Title: PE 16:1_22:4

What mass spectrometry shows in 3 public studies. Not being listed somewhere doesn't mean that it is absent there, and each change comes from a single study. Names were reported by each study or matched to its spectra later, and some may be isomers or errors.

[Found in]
* MDA-MB-231 cells (Homo sapiens)	2 studies
* tongue (Homo sapiens)	1 study
* KPC cells (Mus musculus)	1 study

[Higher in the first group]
* Zeb1 stable knockdown vs shCtrl control, in human MDA-MB-231 breast cancer cells: 4.2x (n=9)

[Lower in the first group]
* RSL3 with ferrostatin-1 vs RSL3 alone (1 µM RSL3, 2 h), in human MDA-MB-231 breast cancer cells: 1.6x (n=3)